## fuca2 (Alpha-L-fucosidase), Danio rerio

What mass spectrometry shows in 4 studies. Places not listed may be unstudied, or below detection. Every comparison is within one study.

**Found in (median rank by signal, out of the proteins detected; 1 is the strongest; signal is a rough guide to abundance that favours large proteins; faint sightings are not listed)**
- liver [#1000 of 5200 (1 study)]
- larva [#1900 of 6000 (1 study)]
- PAC2 cells [#2700 of 6400 (1 study)]
- larval trunk [#3600 of 5700 (1 study)]

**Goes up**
- day 14 (stationary phase) vs day 8 (exponential phase), in zebrafish PAC2 embryonic cell line cultured cells: 1.8-fold (n=4)
- day 28 (late stationary phase) vs day 4 (early exponential phase), in zebrafish PAC2 embryonic cell line cultured cells: 2.3-fold (n=3)
- day 18 (early stationary phase) vs day 7 (mid-exponential phase), in zebrafish PAC2 embryonic cell line cultured cells: 2.4-fold (n=3)